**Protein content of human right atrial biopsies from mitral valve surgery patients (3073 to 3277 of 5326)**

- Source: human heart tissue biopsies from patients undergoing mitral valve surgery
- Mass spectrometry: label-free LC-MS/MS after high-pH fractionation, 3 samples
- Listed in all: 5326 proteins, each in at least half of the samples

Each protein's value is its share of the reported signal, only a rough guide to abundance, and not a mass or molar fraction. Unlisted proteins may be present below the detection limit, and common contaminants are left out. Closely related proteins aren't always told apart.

| symbol | abundance (ppm) |
| --- | --- |
| ODR4 | 9.6 |
| TRIP11 | 9.6 |
| SSR4 | 9.5 |
| DHRS7B | 9.5 |
| ICAM1 | 9.5 |
| ELAC2 | 9.5 |
| AC017083.4 | 9.5 |
| AGPAT3 | 9.5 |
| DIAPH2 | 9.5 |
| NBEA | 9.5 |
| SPAG7 | 9.5 |
| SHMT1 | 9.5 |
| MUL1 | 9.5 |
| PPP1R14B | 9.5 |
| JAK1 | 9.4 |
| NSUN2 | 9.4 |
| C11orf68 | 9.4 |
| SIRPA | 9.4 |
| COQ10B | 9.4 |
| NTMT1 | 9.4 |
| DCPS | 9.4 |
| RSL1D1 | 9.4 |
| ACAP2 | 9.3 |
| GIMAP5 | 9.3 |
| SRBD1 | 9.3 |
| DHRS1 | 9.3 |
| LSM8 | 9.3 |
| FTO | 9.3 |
| SF3B5 | 9.3 |
| MGMT | 9.3 |
| RBM12 | 9.3 |
| RBM17 | 9.3 |
| ALDH1L2 | 9.2 |
| NARS2 | 9.2 |
| ASL | 9.2 |
| JMJD7 | 9.2 |
| AP1M1 | 9.2 |
| POPDC2 | 9.2 |
| CD5L | 9.2 |
| PPP3CB | 9.2 |
| HDAC2 | 9.2 |
| FILIP1L | 9.2 |
| CDC23 | 9.2 |
| PRKD2 | 9.1 |
| VPS16 | 9.1 |
| DRG2 | 9.1 |
| ABCF2 | 9.1 |
| OSBPL8 | 9.1 |
| VPS26B | 9.1 |
| SPRYD7 | 9.1 |
| UBE2F | 9.1 |
| SYNC | 9.1 |
| BCCIP | 9.1 |
| CARM1 | 9.1 |
| AKAP11 | 9.1 |
| RNF123 | 9.1 |
| Mgu | 9 |
| H1-3 | 9 |
| ISLR | 9 |
| NGRN | 9 |
| CYP20A1 | 9 |
| IGF2BP2 | 9 |
| MTRF1 | 9 |
| COLGALT1 | 8.9 |
| BICD2 | 8.9 |
| SRSF5 | 8.9 |
| LPIN1 | 8.9 |
| FKBP9 | 8.9 |
| RWDD1 | 8.9 |
| ATXN2L | 8.9 |
| YLPM1 | 8.9 |
| TWF1 | 8.9 |
| DPYD | 8.9 |
| LPGAT1 | 8.9 |
| SEC62 | 8.9 |
| ARIH2 | 8.8 |
| MTARC1 | 8.8 |
| GTPBP1 | 8.8 |
| WASHC1 | 8.8 |
| NUDCD3 | 8.8 |
| FAM185A | 8.8 |
| SELENOH | 8.8 |
| ACE | 8.8 |
| RILPL1 | 8.8 |
| GRN | 8.8 |
| LXN | 8.8 |
| AP3D1 | 8.8 |
| TCERG1 | 8.8 |
| ABCB10 | 8.7 |
| CNTFR | 8.7 |
| ANKS1A | 8.7 |
| HDGFL2 | 8.7 |
| SUN1 | 8.7 |
| SH3RF2 | 8.7 |
| MARK2 | 8.7 |
| SSPN | 8.7 |
| RBFOX1/RBFOX3 | 8.7 |
| RAB24 | 8.7 |
| SLC9A1 | 8.6 |
| MTUS2 | 8.6 |
| ARSB | 8.6 |
| MRPL30 | 8.6 |
| SELENOP | 8.6 |
| UAP1 | 8.6 |
| PRP4K | 8.6 |
| HAPLN1 | 8.6 |
| PTPRC | 8.6 |
| PRPF6 | 8.6 |
| CDH19 | 8.5 |
| ATG7 | 8.5 |
| TMA7 | 8.5 |
| TBL2 | 8.5 |
| PLTP | 8.5 |
| CAPS | 8.5 |
| AC008878.3 | 8.5 |
| THY1 | 8.5 |
| PPIE | 8.5 |
| MRPL57 | 8.5 |
| C16orf62 | 8.5 |
| PBDC1 | 8.5 |
| DDX42 | 8.5 |
| PDS5B | 8.4 |
| MNDA | 8.4 |
| CDS2 | 8.4 |
| GNL1 | 8.4 |
| GNB5 | 8.4 |
| NME1 | 8.4 |
| CRMP1 | 8.4 |
| FCGRT | 8.4 |
| IMPACT | 8.4 |
| GLYR1 | 8.4 |
| SYN1 | 8.4 |
| AARS2 | 8.4 |
| DMPK | 8.4 |
| PSME3 | 8.4 |
| PLEK | 8.4 |
| TMF1 | 8.3 |
| LEMD2 | 8.3 |
| CEBPZOS | 8.3 |
| PPP1R3G | 8.3 |
| YTHDF3 | 8.3 |
| USP8 | 8.3 |
| CXADR | 8.3 |
| ARL1 | 8.3 |
| TBCD | 8.3 |
| DYRK1A | 8.3 |
| GOLGA2 | 8.3 |
| OMD | 8.3 |
| DNAJB1 | 8.3 |
| MIA2 | 8.3 |
| EPB42 | 8.2 |
| MED12L | 8.2 |
| SNF8 | 8.2 |
| RIMOC1 | 8.2 |
| WDR91 | 8.2 |
| GSK3A | 8.2 |
| MTA2 | 8.2 |
| TP53I11 | 8.2 |
| FRY | 8.2 |
| ISCA1 | 8.2 |
| UBE2Z | 8.2 |
| TMEM126B | 8.1 |
| SPECC1L | 8.1 |
| GPSM1 | 8.1 |
| PPP1R21 | 8.1 |
| NELFB | 8.1 |
| GAS7 | 8.1 |
| BAG5 | 8.1 |
| DERA | 8 |
| ZW10 | 8 |
| TATDN3 | 8 |
| TMX2 | 8 |
| TIMM22 | 8 |
| PYM1 | 8 |
| AL136295.1 | 8 |
| EIF4E3 | 8 |
| TRIM47 | 8 |
| EIF4EBP2 | 7.9 |
| IFIT5 | 7.9 |
| NUDT16 | 7.9 |
| FKBP7 | 7.9 |
| DCAKD | 7.9 |
| HTATIP2 | 7.9 |
| TBCE | 7.9 |
| ACTR10 | 7.9 |
| RBM4/RBM4B | 7.9 |
| EIPR1 | 7.9 |
| CHMP6 | 7.9 |
| INPP5J | 7.9 |
| USP28 | 7.9 |
| ERGIC3 | 7.9 |
| DNLZ | 7.8 |
| CALCOCO1 | 7.8 |
| DIAPH1 | 7.8 |
| MOB1A/MOB1B | 7.8 |
| MTHFR | 7.8 |
| TP53RK | 7.8 |
| WIPI2 | 7.8 |
| LYRM1 | 7.8 |
| ATAD3B | 7.8 |
| SNRPC | 7.8 |
| GATD1 | 7.8 |
| AGO1 | 7.7 |
| DPYSL4 | 7.7 |
| MRPL51 | 7.7 |